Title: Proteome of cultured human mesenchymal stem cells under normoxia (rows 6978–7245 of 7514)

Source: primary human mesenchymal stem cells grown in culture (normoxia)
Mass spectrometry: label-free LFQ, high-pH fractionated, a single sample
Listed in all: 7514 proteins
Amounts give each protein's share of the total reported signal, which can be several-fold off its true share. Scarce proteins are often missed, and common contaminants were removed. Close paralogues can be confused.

rank	gene	protein	abundance (ppm)
6978	RAP2A	Ras-related protein Rap-2a	1.5
6979	ATR	Serine/threonine-protein kinase ATR	1.5
6980	ECHDC3	Enoyl-CoA hydratase domain-containing protein 3, mitochondrial	1.5
6981	MGAT5	Alpha-1,6-mannosylglycoprotein 6-beta-N-acetylglucosaminyltransferase A	1.5
6982	MTFR1	Mitochondrial fission regulator 1	1.5
6983	CDCA7L	Cell division cycle-associated 7-like protein	1.4
6984	TRAF3	TNF receptor-associated factor 3	1.4
6985	TTPAL	Alpha-tocopherol transfer protein-like	1.4
6986	FARS2	Phenylalanine--tRNA ligase, mitochondrial	1.4
6987	SLBP	Histone RNA hairpin-binding protein	1.4
6988	GATM	Glycine amidinotransferase, mitochondrial	1.4
6989	GIMAP4	GTPase IMAP family member 4	1.4
6990	AGRN	Agrin	1.4
6991	FBXL6	F-box/LRR-repeat protein 6	1.4
6992	CTSG	Cathepsin G	1.4
6993	C9	Complement component C9	1.4
6994	SNX20	Sorting nexin-20	1.4
6995	CAMK2B	Calcium/calmodulin-dependent protein kinase type II subunit beta	1.4
6996	GABPB2	GA-binding protein subunit beta-2	1.4
6997	SPAG5	Sperm-associated antigen 5	1.4
6998	DAG1	Dystroglycan 1	1.4
6999	SNCG	Gamma-synuclein	1.4
7000	MKNK1	MAP kinase-interacting serine/threonine-protein kinase 1	1.4
7001	MFSD10	Major facilitator superfamily domain-containing protein 10	1.4
7002	QSOX1	Sulfhydryl oxidase 1	1.4
7003	LYSMD3	LysM and putative peptidoglycan-binding domain-containing protein 3	1.4
7004	INHBA	Inhibin beta A chain	1.4
7005	CTNNBIP1	Beta-catenin-interacting protein 1	1.4
7006	ING4	Inhibitor of growth protein 4	1.4
7007	SSBP4	Single-stranded DNA-binding protein 4	1.4
7008	HSD17B7	3-keto-steroid reductase/17-beta-hydroxysteroid dehydrogenase 7	1.4
7009	POLE2	DNA polymerase epsilon subunit 2	1.4
7010	BNIP3	BCL2/adenovirus E1B 19 kDa protein-interacting protein 3	1.4
7011	IGHG4	Immunoglobulin heavy constant gamma 4	1.4
7012	AOAH	Acyloxyacyl hydrolase	1.4
7013	RTN2	Reticulon-2	1.4
7014	NCAM2	Neural cell adhesion molecule 2	1.4
7015	EPB41L3	Band 4.1-like protein 3	1.4
7016	AZU1	Azurocidin	1.4
7017	GTF2A1	Transcription initiation factor IIA subunit 1	1.4
7018	TK2	Thymidine kinase 2, mitochondrial	1.4
7019	TIMM22	Mitochondrial import inner membrane translocase subunit Tim22	1.4
7020	BARD1	BRCA1-associated RING domain protein 1	1.4
7021	RAB30	Ras-related protein Rab-30	1.4
7022	PPFIBP2	Liprin-beta-2	1.4
7023	SH3BP2	SH3 domain-binding protein 2	1.4
7024	NATD1	Protein NATD1	1.3
7025	FBXO21	F-box only protein 21	1.3
7026	BTD	Biotinidase	1.3
7027	TRAPPC6A	Trafficking protein particle complex subunit 6A	1.3
7028	PTPN18	Tyrosine-protein phosphatase non-receptor type 18	1.3
7029	COX11	Cytochrome c oxidase assembly protein COX11, mitochondrial	1.3
7030	SESN1	Sestrin-1	1.3
7031	SUGCT	Succinyl-CoA:glutarate CoA-transferase	1.3
7032	CCNB2	G2/mitotic-specific cyclin-B2	1.3
7033	MX1	Interferon-induced GTP-binding protein Mx1	1.3
7034	SLC1A1	Excitatory amino acid transporter 3	1.3
7035	RAB27B	Ras-related protein Rab-27B	1.3
7036	YIPF4	Protein YIPF4	1.3
7037	FSTL4	Follistatin-related protein 4	1.3
7038	KAT2A	Histone acetyltransferase KAT2A	1.3
7039	ENPP4	Bis(5'-adenosyl)-triphosphatase ENPP4	1.3
7040	CHPT1	Cholinephosphotransferase 1	1.3
7041	SERGEF	Secretion-regulating guanine nucleotide exchange factor	1.3
7042	CDKN1B	Cyclin-dependent kinase inhibitor 1B	1.3
7043	BDH1	D-beta-hydroxybutyrate dehydrogenase, mitochondrial	1.3
7044	NRP2	Neuropilin-2	1.3
7045	NMNAT1	Nicotinamide/nicotinic acid mononucleotide adenylyltransferase 1	1.3
7046	NSL1	Kinetochore-associated protein NSL1 homolog	1.3
7047	GALNT4	Polypeptide N-acetylgalactosaminyltransferase 4	1.3
7048	ADPRM	Manganese-dependent ADP-ribose/CDP-alcohol diphosphatase	1.3
7049	TEX30	Testis-expressed protein 30	1.3
7050	ULBP2	UL16-binding protein 2	1.3
7051	POGK	Pogo transposable element with KRAB domain	1.3
7052	PRKD3	Serine/threonine-protein kinase D3	1.3
7053	HOXA5	Homeobox protein Hox-A5	1.3
7054	RELL1	RELT-like protein 1	1.3
7055	CT45A5	Cancer/testis antigen family 45 member A5	1.3
7056	HEXIM2	Protein HEXIM2	1.3
7057	ATP23	Mitochondrial inner membrane protease ATP23 homolog	1.3
7058	AGAP1	Arf-GAP with GTPase, ANK repeat and PH domain-containing protein 1	1.3
7059	CNTN1	Contactin-1	1.3
7060	PGPEP1	Pyroglutamyl-peptidase 1	1.3
7061	FGGY	FGGY carbohydrate kinase domain-containing protein	1.3
7062	HP/HPR	Haptoglobin	1.3
7063	SNAPC2	snRNA-activating protein complex subunit 2	1.3
7064	ST14	Suppressor of tumorigenicity 14 protein	1.3
7065	HACE1	E3 ubiquitin-protein ligase HACE1	1.3
7066	SPCS1	Signal peptidase complex subunit 1	1.3
7067	GPA33	Cell surface A33 antigen	1.3
7068	INO80E	INO80 complex subunit E	1.3
7069	PDSS2	All trans-polyprenyl-diphosphate synthase PDSS2	1.2
7070	TMEM70	Transmembrane protein 70, mitochondrial	1.2
7071	MACIR	Macrophage immunometabolism regulator	1.2
7072	PIAS4	E3 SUMO-protein ligase PIAS4	1.2
7073	LARP1B	La-related protein 1B	1.2
7074	CHD5	Chromodomain-helicase-DNA-binding protein 5	1.2
7075	DENND6A	Protein DENND6A	1.2
7076	GPRC5A	Retinoic acid-induced protein 3	1.2
7077	CENPS	Centromere protein S	1.2
7078	STOML1	Stomatin-like protein 1	1.2
7079	TAB3	TGF-beta-activated kinase 1 and MAP3K7-binding protein 3	1.2
7080	FOS	Protein c-Fos	1.2
7081	NOSTRIN	Nostrin	1.2
7082	GANC	Neutral alpha-glucosidase C	1.2
7083	DAPL1	Death-associated protein-like 1	1.2
7084	GDPGP1	GDP-D-glucose phosphorylase 1	1.2
7085	LZTS2	Leucine zipper putative tumor suppressor 2	1.2
7086	TSPO	Translocator protein	1.2
7087	RNF146	E3 ubiquitin-protein ligase RNF146	1.2
7088	IGF1R	Insulin-like growth factor 1 receptor	1.2
7089	DERL2	Derlin-2	1.2
7090	IKBKE	Inhibitor of nuclear factor kappa-B kinase subunit epsilon	1.2
7091	SNX11	Sorting nexin-11	1.2
7092	FOXJ3	Forkhead box protein J3	1.2
7093	ANKRD16	Ankyrin repeat domain-containing protein 16	1.2
7094	VAV3	Guanine nucleotide exchange factor VAV3	1.2
7095	C1GALT1	Glycoprotein-N-acetylgalactosamine 3-beta-galactosyltransferase 1	1.2
7096	PDGFRA	Platelet-derived growth factor receptor alpha	1.2
7097	TSPAN18	Tetraspanin-18	1.2
7098	ZNF503	Zinc finger protein 503	1.2
7099	TMLHE	Trimethyllysine dioxygenase, mitochondrial	1.2
7100	NCAM1	Neural cell adhesion molecule 1	1.2
7101	CDC20	Cell division cycle protein 20 homolog	1.2
7102	IFRD1	Interferon-related developmental regulator 1	1.2
7103	FRY	Protein furry homolog	1.2
7104	MAFF	Transcription factor MafF	1.2
7105	CSF1R	Macrophage colony-stimulating factor 1 receptor	1.2
7106	ISCA1	Iron-sulfur cluster assembly 1 homolog, mitochondrial	1.2
7107	RBP1	Retinol-binding protein 1	1.2
7108	MMRN1	Multimerin-1	1.2
7109	PRKAB2	5'-AMP-activated protein kinase subunit beta-2	1.2
7110	UTY	Histone demethylase UTY	1.2
7111	TMEM104	Transmembrane protein 104	1.2
7112	LTF	Lactotransferrin	1.2
7113	PDE6D	Retinal rod rhodopsin-sensitive cGMP 3',5'-cyclic phosphodiesterase subunit delta	1.2
7114	ACTMAP	Actin maturation protease	1.2
7115	CTSW	Cathepsin W	1.2
7116	LRRC8C	Volume-regulated anion channel subunit LRRC8C	1.2
7117	ORAI1	Calcium release-activated calcium channel protein 1	1.2
7118	ATG4A	Cysteine protease ATG4A	1.2
7119	TSEN15	tRNA-splicing endonuclease subunit Sen15	1.1
7120	SUFU	Suppressor of fused homolog	1.1
7121	MIEN1	Migration and invasion enhancer 1	1.1
7122	PLEKHA3	Pleckstrin homology domain-containing family A member 3	1.1
7123	CDC42SE2	CDC42 small effector protein 2	1.1
7124	SCARA3	Scavenger receptor class A member 3	1.1
7125	FBXO9	F-box only protein 9	1.1
7126	ZDHHC18	Palmitoyltransferase ZDHHC18	1.1
7127	NFKBIA	NF-kappa-B inhibitor alpha	1.1
7128	CP	Ceruloplasmin	1.1
7129	SH3BP5	SH3 domain-binding protein 5	1.1
7130	MAP3K11	Mitogen-activated protein kinase kinase kinase 11	1.1
7131	PLCD4	1-phosphatidylinositol 4,5-bisphosphate phosphodiesterase delta-4	1.1
7132	ZYG11B	Protein zyg-11 homolog B	1.1
7133	VASH1	Tubulinyl-Tyr carboxypeptidase 1	1.1
7134	PEX11B	Peroxisomal membrane protein 11B	1.1
7135	PROM1	Prominin-1	1.1
7136	CXXC5	CXXC-type zinc finger protein 5	1.1
7137	PLP1	Myelin proteolipid protein	1.1
7138	TMOD1	Tropomodulin-1	1.1
7139	ZBTB20	Zinc finger and BTB domain-containing protein 20	1.1
7140	LMAN2L	VIP36-like protein	1.1
7141	EPDR1	Mammalian ependymin-related protein 1	1.1
7142	ZMIZ2	Zinc finger MIZ domain-containing protein 2	1.1
7143	MX2	Interferon-induced GTP-binding protein Mx2	1.1
7144	TTR	Transthyretin	1.1
7145	RAD9A	Cell cycle checkpoint control protein RAD9A	1.1
7146	DAD1	Dolichyl-diphosphooligosaccharide--protein glycosyltransferase subunit DAD1	1.1
7147	PLA2G12A	Group XIIA secretory phospholipase A2	1.1
7148	VDR	Vitamin D3 receptor	1.1
7149	SLC8A1	Sodium/calcium exchanger 1	1.1
7150	GDE1	Glycerophosphodiester phosphodiesterase 1	1.1
7151	FCER1G	High affinity immunoglobulin epsilon receptor subunit gamma	1.1
7152	MAD2L1BP	MAD2L1-binding protein	1.1
7153	LOXL3	Lysyl oxidase homolog 3	1.1
7154	SETD9	SET domain-containing protein 9	1.1
7155	NPHP3	Nephrocystin-3	1.1
7156	CIB1	Calcium and integrin-binding protein 1	1.1
7157	NECTIN3	Nectin-3	1.1
7158	EFS	Embryonal Fyn-associated substrate	1.1
7159	MKRN1	E3 ubiquitin-protein ligase makorin-1	1.1
7160	SMUG1	Single-strand selective monofunctional uracil DNA glycosylase	1.1
7161	FBXL15	F-box/LRR-repeat protein 15	1.1
7162	PRAME	Melanoma antigen preferentially expressed in tumors	1.1
7163	AMACR	Alpha-methylacyl-CoA racemase	1.1
7164	NME6	Nucleoside diphosphate kinase 6	1.1
7165	THEMIS2	Protein THEMIS2	1.1
7166	THEM4	Acyl-coenzyme A thioesterase THEM4	1.1
7167	SULT1A4/SULT1A3	Sulfotransferase 1A4	1.1
7168	PIGG	GPI ethanolamine phosphate transferase 2, catalytic subunit	1
7169	OPA3	Optic atrophy 3 protein	1
7170	TMEM128	Transmembrane protein 128	1
7171	RIN2	Ras and Rab interactor 2	1
7172	KIT	Mast/stem cell growth factor receptor Kit	1
7173	FBXO45	F-box/SPRY domain-containing protein 1	1
7174	MAGED4	Melanoma-associated antigen D4	1
7175	KCTD20	BTB/POZ domain-containing protein KCTD20	1
7176	DVL1/DVL1P1	Segment polarity protein dishevelled homolog DVL-1	1
7177	LAT2	Linker for activation of T-cells family member 2	1
7178	CNOT6L	CCR4-NOT transcription complex subunit 6-like	1
7179	MSANTD2	Myb/SANT-like DNA-binding domain-containing protein 2	1
7180	STK11	Serine/threonine-protein kinase STK11	1
7181	PGM5	Phosphoglucomutase-like protein 5	1
7182	MELK	Maternal embryonic leucine zipper kinase	1
7183	ANGPTL4	Angiopoietin-related protein 4	1
7184	AEBP1	Adipocyte enhancer-binding protein 1	1
7185	PRKAG2	5'-AMP-activated protein kinase subunit gamma-2	1
7186	COP1	E3 ubiquitin-protein ligase COP1	1
7187	COQ3	Ubiquinone biosynthesis O-methyltransferase, mitochondrial	1
7188	CERS6	Ceramide synthase 6	1
7189	RIC8B	Chaperone Ric-8B	1
7190	TXNDC11	Thioredoxin domain-containing protein 11	1
7191	ACCS	1-aminocyclopropane-1-carboxylate synthase-like protein 1	1
7192	COLGALT2	Procollagen galactosyltransferase 2	1
7193	AS3MT	Arsenite methyltransferase	1
7194	MYO10	Unconventional myosin-X	1
7195	FAM241A	Uncharacterized protein FAM241A	1
7196	FCHO1	F-BAR domain only protein 1	0.99
7197	ST7	Suppressor of tumorigenicity 7 protein	0.99
7198	INSR	Insulin receptor	0.99
7199	IGKV3-20	Immunoglobulin kappa variable 3-20	0.98
7200	FEM1B	Protein fem-1 homolog B	0.98
7201	PCGF5	Polycomb group RING finger protein 5	0.98
7202	TNFRSF10D	Tumor necrosis factor receptor superfamily member 10D	0.98
7203	FBXL19	F-box/LRR-repeat protein 19	0.98
7204	IRF5	Interferon regulatory factor 5	0.98
7205	PRF1	Perforin-1	0.97
7206	MMP9	Matrix metalloproteinase-9	0.97
7207	SLC35A2	UDP-galactose translocator	0.97
7208	SULT1A1/SULT1A2	Sulfotransferase 1A1	0.97
7209	CLIC3	Chloride intracellular channel protein 3	0.96
7210	AKR1B15	Aldo-keto reductase family 1 member B15	0.96
7211	ANKS3	Ankyrin repeat and SAM domain-containing protein 3	0.96
7212	KLF12	Krueppel-like factor 12	0.96
7213	CPTP	Ceramide-1-phosphate transfer protein	0.96
7214	PTP4A1	Protein tyrosine phosphatase type IVA 1	0.96
7215	WLS	Protein wntless homolog	0.96
7216	MEX3B	RNA-binding protein MEX3B	0.95
7217	DLG3	Disks large homolog 3	0.95
7218	LDLRAP1	Low density lipoprotein receptor adapter protein 1	0.94
7219	NHEJ1	Non-homologous end-joining factor 1	0.94
7220	FAM83A	Protein FAM83A	0.94
7221	ABHD4	(Lyso)-N-acylphosphatidylethanolamine lipase	0.94
7222	LYSMD1	LysM and putative peptidoglycan-binding domain-containing protein 1	0.94
7223	POLI	DNA polymerase iota	0.93
7224	SIAH2	E3 ubiquitin-protein ligase SIAH2	0.93
7225	LBH	Protein LBH	0.93
7226	PRKX	cAMP-dependent protein kinase catalytic subunit PRKX	0.93
7227	ATP11A	Phospholipid-transporting ATPase IH	0.93
7228	PEX26	Peroxisome assembly protein 26	0.93
7229	ASB6	Ankyrin repeat and SOCS box protein 6	0.92
7230	PLSCR1	Phospholipid scramblase 1	0.92
7231	TRANK1	TPR and ankyrin repeat-containing protein 1	0.92
7232	ZMYM6	Zinc finger MYM-type protein 6	0.92
7233	EBF3	Transcription factor COE3	0.91
7234	NLRP10	NACHT, LRR and PYD domains-containing protein 10	0.91
7235	DUSP19	Dual specificity protein phosphatase 19	0.91
7236	XPR1	Solute carrier family 53 member 1	0.91
7237	ABTB2	Ankyrin repeat and BTB/POZ domain-containing protein 2	0.9
7238	FBXW11	F-box/WD repeat-containing protein 11	0.9
7239	USP12	Ubiquitin carboxyl-terminal hydrolase 12	0.89
7240	KLF2	Krueppel-like factor 2	0.89
7241	STYX	Serine/threonine/tyrosine-interacting protein	0.89
7242	TUSC2	Tumor suppressor candidate 2	0.89
7243	AP1AR	AP-1 complex-associated regulatory protein	0.88
7244	PRR5	Proline-rich protein 5	0.88
7245	PIGN	GPI ethanolamine phosphate transferase 1	0.88